Title: sh3bgr (SH3 domain-binding glutamate-rich protein), Danio rerio

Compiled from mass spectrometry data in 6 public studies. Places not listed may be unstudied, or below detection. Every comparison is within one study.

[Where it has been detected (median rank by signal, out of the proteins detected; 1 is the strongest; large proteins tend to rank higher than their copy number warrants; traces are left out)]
- larval trunk: #530 of 5700 (1 study)
- ventricle: #580 of 5000 (1 study)
- atrium: #720 of 5300 (1 study)
- embryo: #960 of 4600 (2 studies, 950 to 970)
- heart: #560 of 1200 (1 study)
- larva: #700 of 1300 (1 study)